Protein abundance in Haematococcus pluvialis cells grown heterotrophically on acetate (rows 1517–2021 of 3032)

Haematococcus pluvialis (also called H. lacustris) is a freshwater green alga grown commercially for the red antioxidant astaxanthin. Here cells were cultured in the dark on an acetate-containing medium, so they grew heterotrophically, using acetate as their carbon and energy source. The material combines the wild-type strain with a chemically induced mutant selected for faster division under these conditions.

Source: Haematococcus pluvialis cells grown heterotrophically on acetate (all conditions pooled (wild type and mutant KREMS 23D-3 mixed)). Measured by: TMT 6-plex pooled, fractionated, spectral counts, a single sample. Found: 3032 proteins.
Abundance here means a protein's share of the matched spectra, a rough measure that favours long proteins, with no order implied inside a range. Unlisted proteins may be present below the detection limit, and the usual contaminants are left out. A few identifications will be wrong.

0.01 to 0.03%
- A0A699ZB11 (Chloroplast lycopene epsilon-cyclase)
- DGAT2A (Acyltransferase)
- G9B653 (Acyl-[acyl-carrier-protein] hydrolase)
- GATA (Glutamyl-tRNA(Gln) amidotransferase subunit A, chloroplastic/mitochondrial)
- HaLaN_00151 (Helicase C-terminal domain-containing protein)
- HaLaN_00402 (Chlorophyll(Ide) b reductase NOL, chloroplastic)
- HaLaN_00463 (Serine/threonine-protein phosphatase 4 regulatory subunit 4)
- HaLaN_00749 (G domain-containing protein)
- HaLaN_00783 (rRNA 2'-O-methyltransferase fibrillarin)
- HaLaN_00807 (RanBP2-type domain-containing protein)
- HaLaN_00856 (ENTH domain-containing protein)
- HaLaN_00949 (Flagellar associated protein, qilin-like protein)
- HaLaN_01031 (S1 motif domain-containing protein)
- HaLaN_01075 (Phosphoserine phosphatase, chloroplastic)
- HaLaN_01148 (Er membrane protein complex subunit 10-like)
- HaLaN_01240 (Uncharacterized protein)
- HaLaN_01260 (Uncharacterized protein)
- HaLaN_01278 (tRNA-binding domain-containing protein)
- HaLaN_01335 (DNA replication licensing factor MCM4)
- HaLaN_01350 (AA_TRNA_LIGASE_II domain-containing protein)
- HaLaN_01399 (R-SNARE protein, Sec22-family)
- HaLaN_01417 (Glutathione S-transferase)
- HaLaN_01468 (PRC domain-containing protein)
- HaLaN_01478 (Alpha/beta-hydrolase)
- HaLaN_01515 (non-specific serine/threonine protein kinase)
- HaLaN_01614 (RRM domain-containing protein)
- HaLaN_01710 (Uncharacterized protein)
- HaLaN_01715 (NFACT-R_1 domain-containing protein)
- HaLaN_01839 (Serine/threonine-protein phosphatase)
- HaLaN_01905 (PPM-type phosphatase domain-containing protein)
- HaLaN_01986 (GAS domain-containing protein)
- HaLaN_02016 (Importin N-terminal domain-containing protein)
- HaLaN_02105 (Uncharacterized protein)
- HaLaN_02106 (Ubiquitin carboxyl-terminal hydrolase)
- HaLaN_02109 (OBG-type G domain-containing protein)
- HaLaN_02223 (3-methyl-2-oxobutanoate hydroxymethyltransferase)
- HaLaN_02241 (Uncharacterized protein)
- HaLaN_02326 (ABC transporter domain-containing protein)
- HaLaN_02359 (Uncharacterized protein)
- HaLaN_02567 (Fibronectin type-III domain-containing protein)
- HaLaN_02574 (ABC transporter domain-containing protein)
- HaLaN_02607 (Conserved oligomeric Golgi complex subunit 2)
- HaLaN_02795 (Oxidoreductase)
- HaLaN_02923 (DJ-1_PfpI domain-containing protein)
- HaLaN_02928 (Obtusifoliol 14-alpha demethylase)
- HaLaN_02942 (sphinganine-1-phosphate aldolase)
- HaLaN_03015 (SANT domain-containing protein)
- HaLaN_03022 (DNA_MISMATCH_REPAIR_2 domain-containing protein)
- HaLaN_03051 (Uncharacterized protein)
- HaLaN_03156 (Isocitrate lyase)
- HaLaN_03329 (WD_REPEATS_REGION domain-containing protein)
- HaLaN_03359 (J domain-containing protein)
- HaLaN_03395 (Proteasome subunit beta)
- HaLaN_03492 (ATPase_AAA_core domain-containing protein)
- HaLaN_03570 (Starch synthase, chloroplastic/amyloplastic)
- HaLaN_03778 (Uncharacterized protein)
- HaLaN_03788 (PLAT domain-containing protein)
- HaLaN_03816 (ABC transporter domain-containing protein)
- HaLaN_03943 (FACT complex subunit SSRP1)
- HaLaN_03965 (Putative thylakoid-associated phosphatase 38)
- HaLaN_03973 (UBC core domain-containing protein)
- HaLaN_04047 (Nsp1_C domain-containing protein)
- HaLaN_04177 (DUF3479 domain-containing protein)
- HaLaN_04412 (Uncharacterized protein)
- HaLaN_04473 (Protein phosphatase)
- HaLaN_04562 (Uncharacterized protein)
- HaLaN_04654 (Alpha subunit of the SRP receptor)
- HaLaN_04745 (Uncharacterized protein)
- HaLaN_04764 (Sulfotransferase)
- HaLaN_04978 (Alanine transaminase)
- HaLaN_04991 (Chloride channel protein)
- HaLaN_05011 (Histidine decarboxylase)
- HaLaN_05027 (Uncharacterized protein)
- HaLaN_05031 (Polyadenylate-binding protein)
- HaLaN_05070 (Lon protease homolog)
- HaLaN_05105 (Protease do-like chloroplastic-like)
- HaLaN_05236 (Uncharacterized protein)
- HaLaN_05293 (Uncharacterized protein)
- HaLaN_05445 (Peptidase_M14 domain-containing protein)
- HaLaN_05507 (Tryptophan--tRNA ligase)
- HaLaN_05522 (Exportin-T)
- HaLaN_05663 (Mur ligase C-terminal domain-containing protein)
- HaLaN_05813 (ABC transporter domain-containing protein)
- HaLaN_05816 (Protein kinase domain-containing protein)
- HaLaN_05890 (Fe2OG dioxygenase domain-containing protein)
- HaLaN_05926 (AP-2 complex subunit alpha)
- HaLaN_05954 (Aminotran_5 domain-containing protein)
- HaLaN_05957 (WD_REPEATS_REGION domain-containing protein)
- HaLaN_06036 (Uncharacterized protein)
- HaLaN_06081 (Uncharacterized protein)
- HaLaN_06549 (Xpo1 domain-containing protein)
- HaLaN_06580 (PGM_PMM_I domain-containing protein)
- HaLaN_06878 (Uncharacterized protein)
- HaLaN_06942 (NAD(P)-bd_dom domain-containing protein)
- HaLaN_07044 (Uroporphyrinogen decarboxylase)
- HaLaN_07055 (Ras-related protein YPTC6)
- HaLaN_07175 (ADP,ATP carrier protein)
- HaLaN_07247 (eIF-3-zeta)
- HaLaN_07300 (CP-type G domain-containing protein)
- HaLaN_07392 (Valine--tRNA ligase)
- HaLaN_07468 (NOT2_3_5 domain-containing protein)
- HaLaN_07591 (GCN5 family acetyltransferase)
- HaLaN_07595 (PAP_fibrillin domain-containing protein)
- HaLaN_07605 (NAPRTase domain-containing protein)
- HaLaN_07828 (Protein GPR107)
- HaLaN_07831 (Uncharacterized protein)
- HaLaN_07835 (Flavodoxin-like domain-containing protein)
- HaLaN_07858 (TPR_REGION domain-containing protein)
- HaLaN_07863 (Uncharacterized protein)
- HaLaN_07885 (OTCace_N domain-containing protein)
- HaLaN_07893 (zf-U1 domain-containing protein)
- HaLaN_07896 (AAA domain-containing protein)
- HaLaN_07958 (Elongation factor Tu)
- HaLaN_07986 (Iron-sulfur cluster assembly protein)
- HaLaN_08024 (ABC transporter domain-containing protein)
- HaLaN_08042 (Uncharacterized protein)
- HaLaN_08112 (Uncharacterized protein)
- HaLaN_08342 (C2 calcium-dependent membrane targeting)
- HaLaN_08374 (Protein kinase domain-containing protein)
- HaLaN_08401 (Uncharacterized protein)
- HaLaN_08481 (MFAP1 domain-containing protein)
- HaLaN_08500 (Ubiquitin fusion degradation 1)
- HaLaN_08502 (Hflx-type G domain-containing protein)
- HaLaN_08690 (Uncharacterized protein)
- HaLaN_08797 (Uncharacterized protein)
- HaLaN_09002 (Cystathionine beta-lyase)
- HaLaN_09124 (RRM domain-containing protein)
- HaLaN_09153 (Glycerol-3-phosphate dehydrogenase)
- HaLaN_09192 (Uncharacterized protein)
- HaLaN_09237 (Chaperonin complex component)
- HaLaN_09267 (Uncharacterized protein)
- HaLaN_09465 (FAD-linked oxidase)
- HaLaN_09511 (Rieske domain-containing protein)
- HaLaN_09729 (CCR4-NOT transcription complex subunit 1)
- HaLaN_09734 (SDH_C domain-containing protein)
- HaLaN_09754 (RRM domain-containing protein)
- HaLaN_09861 (Phosphorylase)
- HaLaN_09997 (Apocarotenoid-15,15'-oxygenase)
- HaLaN_10024 (Protein kinase domain-containing protein)
- HaLaN_10082 (Aa_trans domain-containing protein)
- HaLaN_10112 (GrpE protein homolog)
- HaLaN_10150 (Adaptin_N domain-containing protein)
- HaLaN_10173 (Mg-protoporphyrin IX chelatase subunit ChlI)
- HaLaN_10219 (Ribonucloprotein)
- HaLaN_10239 (ABM domain-containing protein)
- HaLaN_10375 (Uncharacterized protein)
- HaLaN_10396 (AAA domain-containing protein)
- HaLaN_10734 (Oxidoreductase)
- HaLaN_10993 (Non-specific serine/threonine protein kinase)
- HaLaN_11075 (Uncharacterized protein)
- HaLaN_11161 (Methyltransf_11 domain-containing protein)
- HaLaN_11175 (Ubiquitin-conjugating enzyme E2 28-like)
- HaLaN_11309 (Chaperone 1)
- HaLaN_11499 (Uncharacterized protein)
- HaLaN_11827 (Mitochondrial half-size ABC transporter, membrane protein)
- HaLaN_11843 (Geranylgeranyl pyrophosphate synthase GGPPS2)
- HaLaN_11991 (Uncharacterized protein)
- HaLaN_12088 (Formation of crista junctions protein 1)
- HaLaN_12195 (Nucleoside diphosphate kinase)
- HaLaN_12222 (Uncharacterized protein)
- HaLaN_12267 (A2M_N_2 domain-containing protein)
- HaLaN_12268 (A2M domain-containing protein)
- HaLaN_12308 (Uncharacterized protein)
- HaLaN_12354 (Uncharacterized protein)
- HaLaN_12576 (PFU domain-containing protein)
- HaLaN_12583 (RF_PROK_I domain-containing protein)
- HaLaN_12619 (TOG domain-containing protein)
- HaLaN_12670 (AAA domain-containing protein)
- HaLaN_12720 (Uncharacterized protein)
- HaLaN_12726 (LL-diaminopimelate aminotransferase)
- HaLaN_12727 (Aspartate aminotransferase)
- HaLaN_12745 (Uncharacterized protein)
- HaLaN_13030 (Uncharacterized protein)
- HaLaN_13162 (Oxysterol-binding protein)
- HaLaN_13234 (CP-type G domain-containing protein)
- HaLaN_13247 (DUF3707 domain-containing protein)
- HaLaN_13266 (Uncharacterized protein)
- HaLaN_13267 (BZIP domain-containing protein)
- HaLaN_13298 (RNA helicase)
- HaLaN_13389 (GAF domain-containing protein)
- HaLaN_13422 (SAM_MT_RSMB_NOP domain-containing protein)
- HaLaN_13548 (Sas10 domain-containing protein)
- HaLaN_13560 (2,4-dienoyl-CoA reductase ((3E)-enoyl-CoA-producing))
- HaLaN_13620 (Transcription elongation factor SPT5)
- HaLaN_13631 (IFT81_CH domain-containing protein)
- HaLaN_13655 (Heat shock STI)
- HaLaN_13783 (Uncharacterized protein)
- HaLaN_14006 (EF-hand domain-containing protein)
- HaLaN_14083 (Beta-ketoacyl-[acyl-carrier-protein] synthase I)
- HaLaN_14128 (Uroporphyrinogen decarboxylase)
- HaLaN_14243 (DNA helicase)
- HaLaN_14284 (ABC transporter domain-containing protein)
- HaLaN_14442 (RRM domain-containing protein)
- HaLaN_14452 (Ribosomal protein S1 homologue)
- HaLaN_14760 (Nuclear cap-binding protein subunit 2)
- HaLaN_14885 (Coiled-coil domain-containing protein 39)
- HaLaN_14938 (DNA replication factor C complex subunit 2)
- HaLaN_14943 (Uncharacterized protein)
- HaLaN_14965 (Serine/threonine-protein phosphatase)
- HaLaN_15038 (Ribosome production factor 2 homolog)
- HaLaN_15297 (Molybdate-anion transporter)
- HaLaN_15317 (DNA topoisomerase 2)
- HaLaN_15350 (Flagellar radial spoke protein 1)
- HaLaN_15445 (Uncharacterized protein)
- HaLaN_15550 (Nop domain-containing protein)
- HaLaN_15648 (Diacylglycerol kinase)
- HaLaN_15768 (Thioredoxin-like protein CDSP32, chloroplastic)
- HaLaN_15883 (Uncharacterized protein)
- HaLaN_15916 (Uncharacterized protein)
- HaLaN_15948 (Flagellar associated protein)
- HaLaN_16187 (Hflx-type G domain-containing protein)
- HaLaN_16308 (ODAD1 central coiled coil region domain-containing protein)
- HaLaN_16429 (DOMON domain-containing protein)
- HaLaN_16455 (CRAL-TRIO domain-containing protein)
- HaLaN_16902 (Clathrin light chain)
- HaLaN_16934 (Uncharacterized protein)
- HaLaN_17000 (Uncharacterized protein)
- HaLaN_17092 (Uncharacterized protein)
- HaLaN_17116 (Formate--tetrahydrofolate ligase)
- HaLaN_17261 (Methyltransf_11 domain-containing protein)
- HaLaN_17263 (Eukaryotic translation initiation factor 3 subunit 10)
- HaLaN_17267 (Uncharacterized protein)
- HaLaN_17344 (GLTP domain-containing protein)
- HaLaN_17360 (Pre-mRNA-splicing factor Syf1/CRNKL1-like C-terminal HAT-repeats domain-containing protein)
- HaLaN_17530 (HMG box domain-containing protein)
- HaLaN_17547 (Prolyl endopeptidase)
- HaLaN_17549 (WLM domain-containing protein)
- HaLaN_17594 (Peptidylprolyl isomerase)
- HaLaN_17686 (PHD-type domain-containing protein)
- HaLaN_17811 (RABH1 protein)
- HaLaN_17920 (Ribonucloprotein)
- HaLaN_17963 (Ribulose bisphosphate carboxylase small chain)
- HaLaN_17987 (PCI domain-containing protein)
- HaLaN_18007 (Pyruvate kinase)
- HaLaN_18009 (MTTase N-terminal domain-containing protein)
- HaLaN_18010 (MTTase N-terminal domain-containing protein)
- HaLaN_18031 (Helicase ATP-binding domain-containing protein)
- HaLaN_18090 (T-complex protein 1 subunit alpha)
- HaLaN_18113 (Cation_ATPase_N domain-containing protein)
- HaLaN_18172 (Uncharacterized protein)
- HaLaN_18222 (T-complex protein 1 subunit delta)
- HaLaN_18260 (Epimerase domain-containing protein)
- HaLaN_18271 (Uncharacterized protein)
- HaLaN_18272 (VPS33 protein)
- HaLaN_18334 (Uncharacterized protein)
- HaLaN_18512 (Solanesyl diphosphate synthase)
- HaLaN_18574 (Glutamate 5-kinase)
- HaLaN_18576 (Monodehydroascorbate reductase isoform D)
- HaLaN_18730 (Conserved oligomeric Golgi complex subunit 6)
- HaLaN_18791 (G domain-containing protein)
- HaLaN_18878 (Vesicle-fusing ATPase)
- HaLaN_18903 (PEROXIDASE_4 domain-containing protein)
- HaLaN_18987 (J domain-containing protein)
- HaLaN_19230 (Fe2OG dioxygenase domain-containing protein)
- HaLaN_19263 (Ubiq_cyt_C_chap domain-containing protein)
- HaLaN_19286 (Aquaporin)
- HaLaN_19445 (Protein of endonuclease / exonuclease / phosphatase family)
- HaLaN_19749 (Protein with predicted nucleoside-diphosphate-sugar epimerase activity)
- HaLaN_19997 (Phospho-2-dehydro-3-deoxyheptonate aldolase)
- HaLaN_20250 (Uncharacterized protein)
- HaLaN_20259 (Peptidase_S49 domain-containing protein)
- HaLaN_20299 (Aquarius_N domain-containing protein)
- HaLaN_20320 (Flagellar outer dynein arm heavy chain gamma)
- HaLaN_20655 (Uncharacterized protein)
- HaLaN_20760 (RRM domain-containing protein)
- HaLaN_20772 (Uncharacterized protein)
- HaLaN_20777 (Ferrochelatase)
- HaLaN_20919 (Uncharacterized protein)
- HaLaN_20947 (Peptidylprolyl isomerase)
- HaLaN_20991 (Pyruvate, phosphate dikinase)
- HaLaN_21052 (LYR motif-containing protein 4B)
- HaLaN_21089 (GMP_PDE_delta domain-containing protein)
- HaLaN_21250 (Uncharacterized protein)
- HaLaN_21314 (SAP domain-containing protein)
- HaLaN_21359 (Nex18 symbiotically induced protein)
- HaLaN_21516 (CULLIN_2 domain-containing protein)
- HaLaN_21555 (Adenylate kinase)
- HaLaN_21824 (OBG-type G domain-containing protein)
- HaLaN_21873 (Uncharacterized protein)
- HaLaN_21976 (Signal recognition particle subunit)
- HaLaN_22036 (Uncharacterized protein)
- HaLaN_22039 (MPN domain-containing protein)
- HaLaN_22051 (3HCDH domain-containing protein)
- HaLaN_22056 (Uncharacterized protein)
- HaLaN_22147 (Dihydroorotase)
- HaLaN_22320 (HATPase_c domain-containing protein)
- HaLaN_22329 (SERRATE/Ars2 N-terminal domain-containing protein)
- HaLaN_22433 (Deoxyuridine 5'-triphosphate nucleotidohydrolase)
- HaLaN_22525 (DAAF9 pita-bread-like domain-containing protein)
- HaLaN_22787 (non-specific serine/threonine protein kinase)
- HaLaN_22803 (Ubiquitin-like domain-containing protein)
- HaLaN_22986 (SEC7 domain-containing protein)
- HaLaN_23185 (Uncharacterized protein)
- HaLaN_23251 (Putative exportin-2)
- HaLaN_23297 (Usp domain-containing protein)
- HaLaN_23463 (PsbP domain-containing protein)
- HaLaN_23486 (PSP domain-containing protein)
- HaLaN_23662 (Uncharacterized protein)
- HaLaN_23664 (DEAD box RNA helicase CiRH12)
- HaLaN_23681 (HGTP_anticodon domain-containing protein)
- HaLaN_23898 (Sm domain-containing protein)
- HaLaN_23902 (RRM domain-containing protein)
- HaLaN_24415 (ABC transporter domain-containing protein)
- HaLaN_24442 (MPN domain-containing protein)
- HaLaN_24919 (V-type proton ATPase subunit H)
- HaLaN_24957 (RRM domain-containing protein)
- HaLaN_25062 (Piwi domain-containing protein)
- HaLaN_25174 (HD_domain domain-containing protein)
- HaLaN_25219 (Low CO2-induced aldose reductase)
- HaLaN_25258 (Sec23_trunk domain-containing protein)
- HaLaN_25674 (Ser_thr_phosphatase domain-containing protein)
- HaLaN_25766 (Isoleucyl-tRNA synthetase)
- HaLaN_26074 (Fumerase_C domain-containing protein)
- HaLaN_26246 (Xanthine dehydrogenase)
- HaLaN_26400 (Peptide-methionine (R)-S-oxide reductase)
- HaLaN_26606 (RRM domain-containing protein)
- HaLaN_26731 (Kinesin-like calmodulin binding protein)
- HaLaN_26827 (Uncharacterized protein)
- HaLaN_27258 (GST C-terminal domain-containing protein)
- HaLaN_27315 (L-dopachrome isomerase)
- HaLaN_27562 (Type 1 glutamine amidotransferase domain-containing protein)
- HaLaN_27567 (Brefeldin a-inhibited guanine nucleotide-exchange protein 2-like)
- HaLaN_27640 (Tr-type G domain-containing protein)
- HaLaN_27659 (GDT1 family protein)
- HaLaN_27846 (Aconitate hydratase, mitochondrial)
- HaLaN_27888 (Prefoldin subunit 4)
- HaLaN_27944 (Uncharacterized protein)
- HaLaN_28113 (EF-hand domain-containing protein)
- HaLaN_28323 (GST C-terminal domain-containing protein)
- HaLaN_28520 (Uncharacterized protein)
- HaLaN_28558 (Uncharacterized protein)
- HaLaN_29467 (Charged multivesicular body protein 5)
- HaLaN_29544 (Histidyl-tRNA synthetase)
- HaLaN_29731 (FeThRed_A domain-containing protein)
- HaLaN_29964 (RNA-binding protein Tab2/Atab2 C-terminal domain-containing protein)
- HaLaN_30060 (Chlorophyll a-b binding protein, chloroplastic)
- HaLaN_30066 (Acireductone dioxygenase (Fe(2+)-requiring))
- HaLaN_30175 (DNA helicase)
- HaLaN_30337 (Molecular chaperone)
- HaLaN_30580 (Uncharacterized protein)
- HaLaN_32057 (Mitogen-activated protein kinase)
- HaLaN_32072 (RRM domain-containing protein)
- HaLaN_32084 (Uncharacterized protein)
- HaLaN_32216 (J domain-containing protein)
- HaLaN_32565 (PKS_ER domain-containing protein)
- HaLaN_32648 (Hydroxyproline O-arabinosyltransferase-like domain-containing protein)
- HaLaN_32893 (TOG domain-containing protein)
- HaLaN_33223 (TPR_MLP1_2 domain-containing protein)
- hds (1-hydroxy-2-methyl-2-(E)-butenyl 4-diphosphate synthase)
- ipiHp1 (isopentenyl-diphosphate Delta-isomerase)
- nad2 (NADH dehydrogenase subunit 2)
- petD (Cytochrome b6-f complex subunit 4)
- rpl36 (50S ribosomal protein L36, chloroplastic)
- SG3EUKT974856.1 (DNA-directed RNA polymerase)
- SG3EUKT976347.1 (Uncharacterized protein)

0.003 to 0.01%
- DGAT2E (Acyltransferase)
- HaLaN_00020 (ShKT domain-containing protein)
- HaLaN_00165 (A1pp-domain-containing protein)
- HaLaN_00397 (Subunit of retromer complex)
- HaLaN_00513 (PLAT domain-containing protein)
- HaLaN_00621 (Tr-type G domain-containing protein)
- HaLaN_00754 (Exonuclease domain-containing protein)
- HaLaN_01371 (Pyruvate dehydrogenase E1 component subunit beta)
- HaLaN_01378 (RRM domain-containing protein)
- HaLaN_01512 (EngB-type G domain-containing protein)
- HaLaN_01548 (GST C-terminal domain-containing protein)
- HaLaN_01549 (Peroxiredoxin)
- HaLaN_01560 (Phospho-2-dehydro-3-deoxyheptonate aldolase)
- HaLaN_01686 (FA_desaturase domain-containing protein)
- HaLaN_01810 (COP-II coat subunit)
- HaLaN_02132 (protein-serine/threonine phosphatase)
- HaLaN_03008 (Uncharacterized protein)
- HaLaN_03179 (Uncharacterized protein)
- HaLaN_03560 (Pimeloyl-ACP methyl ester carboxylesterase)
- HaLaN_03671 (Uncharacterized protein)
- HaLaN_03954 (Aminotran_1_2 domain-containing protein)
- HaLaN_04110 (Uncharacterized protein)
- HaLaN_04304 (WD_REPEATS_REGION domain-containing protein)
- HaLaN_04738 (Uncharacterized protein)
- HaLaN_05005 (RRM domain-containing protein)
- HaLaN_05095 (Peptidyl-prolyl cis-trans isomerase)
- HaLaN_05208 (Uncharacterized protein)
- HaLaN_05221 (S4 RNA-binding domain-containing protein)
- HaLaN_05296 (Mannose-6-phosphate isomerase)
- HaLaN_05306 (ANK_REP_REGION domain-containing protein)
- HaLaN_05323 (Helicase ATP-binding domain-containing protein)
- HaLaN_05580 (P-type Ca(2+) transporter)
- HaLaN_05775 (Dynein axonemal assembly factor 5 TPR repeats domain-containing protein)
- HaLaN_05936 (Glyco_transf_20 domain-containing protein)
- HaLaN_06008 (phosphoserine phosphatase)
- HaLaN_06254 (Pyruvate kinase)
- HaLaN_06255 (Pyruvate kinase)
- HaLaN_06286 (ALA-interacting subunit)
- HaLaN_06930 (Pherophorin domain-containing protein)
- HaLaN_07006 (Secretory carrier-associated membrane protein)
- HaLaN_07088 (ATP-dependent Clp protease proteolytic subunit)
- HaLaN_07686 (DUF2012 domain-containing protein)
- HaLaN_07782 (ER membrane protein complex subunit 4)
- HaLaN_07833 (EF-hand domain-containing protein)
- HaLaN_07960 (Uncharacterized protein)
- HaLaN_08087 (Lon protease homolog)
- HaLaN_08198 (Acetyl-CoA carboxytransferase)
- HaLaN_08208 (Uncharacterized protein)
- HaLaN_08362 (SIS domain-containing protein)
- HaLaN_08799 (Adenylate kinase)
- HaLaN_09205 (Uncharacterized protein)
- HaLaN_09308 (Uncharacterized protein)
- HaLaN_10174 (Ferredoxin)
- HaLaN_10354 (tyrosine--tRNA ligase)
- HaLaN_10459 (CAAD domain-containing protein)
- HaLaN_10651 (NAD(P)-bd_dom domain-containing protein)
- HaLaN_10749 (Uncharacterized protein)
- HaLaN_10755 (DUF667 domain-containing protein)
- HaLaN_10772 (3beta_HSD domain-containing protein)
- HaLaN_11036 (EF-hand domain-containing protein)
- HaLaN_11673 (PPDK_N domain-containing protein)
- HaLaN_11778 (Glutamine amidotransferase type-1 domain-containing protein)
- HaLaN_11812 (Uncharacterized protein)
- HaLaN_11980 (Autophagy-related protein 3)
- HaLaN_12079 (FAD/NAD(P)-binding domain-containing protein)
- HaLaN_12084 (MOSC domain-containing protein)
- HaLaN_12187 (RPOLD domain-containing protein)
- HaLaN_12754 (Uncharacterized protein)
- HaLaN_13525 (VTT domain-containing protein)
- HaLaN_13756 (Chlorophyll a-b binding protein, chloroplastic)
- HaLaN_13836 (CAAX prenyl protease 2/Lysostaphin resistance protein A-like domain-containing protein)
- HaLaN_14024 (HORMA domain-containing protein)
- HaLaN_14226 (Lipoyl-binding domain-containing protein)
- HaLaN_14503 (Trigger_N domain-containing protein)
- HaLaN_14551 (IFT complex B protein)
- HaLaN_14624 (C-CAP/cofactor C-like domain-containing protein)
- HaLaN_14652 (ANK_REP_REGION domain-containing protein)
- HaLaN_14720 (Uncharacterized protein)
- HaLaN_14764 (Serine/threonine dehydratase)
- HaLaN_14844 (DUF1995 domain-containing protein)
- HaLaN_14848 (Uncharacterized protein)
- HaLaN_15055 (tRNA-splicing endonuclease positive effector)
- HaLaN_15238 (Strictosidine synthase)
- HaLaN_15288 (Phosphoribosylamine--glycine ligase)
- HaLaN_15384 (Dynein heavy chain AAA module D4 domain-containing protein)
- HaLaN_15406 (Phosphoglycerate kinase)
- HaLaN_15530 (SET domain-containing protein)
- HaLaN_15796 (Peptidylprolyl isomerase)
- HaLaN_15889 (AAA domain-containing protein)
- HaLaN_16363 (Protein kinase domain-containing protein)
- HaLaN_16466 (NAD(P)-binding protein)
- HaLaN_16809 (Mitotic checkpoint protein bub3)
- HaLaN_17029 (Aamy domain-containing protein)
- HaLaN_17094 (Uncharacterized protein)
- HaLaN_17101 (Uncharacterized protein)
- HaLaN_17217 (Oxygen-evolving enhancer PsbP)
- HaLaN_17264 (Eukaryotic translation initiation factor 3 subunit 10)
- HaLaN_17359 (TPR_REGION domain-containing protein)
- HaLaN_17622 (WD40 repeat-containing protein SMU1)
- HaLaN_17796 (3-ketoacyl-CoA synthase)
- HaLaN_18008 (MTTase N-terminal domain-containing protein)
- HaLaN_18266 (5'-3' exoribonuclease 1)
- HaLaN_18270 (Uncharacterized protein)
- HaLaN_18540 (Uncharacterized protein)
- HaLaN_18915 (Uncharacterized protein)
- HaLaN_19050 (Importin N-terminal domain-containing protein)
- HaLaN_19269 (Cyclin-dependent kinase)
- HaLaN_19511 (Coatomer subunit alpha)
- HaLaN_19779 (Uncharacterized protein)
- HaLaN_20244 (Cir_N domain-containing protein)
- HaLaN_20382 (ClpB_D2-small domain-containing protein)
- HaLaN_21115 (Peptidyl-prolyl cis-trans isomerase)
- HaLaN_21156 (Uncharacterized protein)
- HaLaN_21383 (Uncharacterized protein)
- HaLaN_21579 (Calvin cycle protein CP12, chloroplastic)
- HaLaN_21633 (GIY-YIG domain-containing protein)
- HaLaN_22232 (Uncharacterized protein)
- HaLaN_22408 (Uncharacterized protein)
- HaLaN_22538 (Uncharacterized protein)
- HaLaN_22605 (Uncharacterized protein)
- HaLaN_22668 (H15 domain-containing protein)
- HaLaN_22709 (J domain-containing protein)
- HaLaN_22773 (DUF815 domain-containing protein)
- HaLaN_23212 (Uridine kinase-like protein 4)
- HaLaN_23229 (SFM domain-containing protein)
- HaLaN_23241 (Uncharacterized protein)
- HaLaN_23484 (Uncharacterized protein)
- HaLaN_23845 (J domain-containing protein)
- HaLaN_24141 (Uncharacterized protein)
- HaLaN_24518 (Uncharacterized protein)
- HaLaN_24607 (Uncharacterized protein)
- HaLaN_24764 (Cytochrome P450)
- HaLaN_25163 (Uncharacterized protein)
- HaLaN_25361 (Aminotran_1_2 domain-containing protein)
- HaLaN_25476 (WD_REPEATS_REGION domain-containing protein)
- HaLaN_26048 (Uncharacterized protein)
- HaLaN_26130 (rRNA processing protein Rrp5/programmed cell death protein 11)
- HaLaN_27313 (TOG domain-containing protein)
- HaLaN_27452 (tRNA-synt_1 domain-containing protein)
- HaLaN_27739 (Alpha-1,4 glucan phosphorylase)
- HaLaN_28240 (Kinesin-like calmodulin binding protein)
- HaLaN_28660 (Protein phosphatase)
- HaLaN_28858 (Uncharacterized protein)
- HaLaN_28861 (Dynamin-related GTPase)
- HaLaN_29697 (Protein kinase domain-containing protein)
- HaLaN_29744 (Uncharacterized protein)
- HaLaN_29820 (Globin)
- HaLaN_30554 (Acetylglucosaminyltransferase)
- HaLaN_31040 (Mitogen-activated protein kinase)
- HaLaN_31089 (Uncharacterized protein)